## CD109, CD109 antigen, Canis lupus

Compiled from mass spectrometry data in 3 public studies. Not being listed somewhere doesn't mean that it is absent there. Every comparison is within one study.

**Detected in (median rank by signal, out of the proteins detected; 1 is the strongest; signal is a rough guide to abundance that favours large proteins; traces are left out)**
* cerebrospinal fluid — #440 of 1000 (1 study)
* endothelial colony-forming cells — #2500 of 7200 (1 study)

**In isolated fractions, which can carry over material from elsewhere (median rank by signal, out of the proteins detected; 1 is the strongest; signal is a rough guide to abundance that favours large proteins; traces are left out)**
* adipose-derived mesenchymal stem cells, culture medium — #170 of 770 (1 study)
* cerebrospinal fluid, SEC fraction 5 — #270 of 1200 (1 study)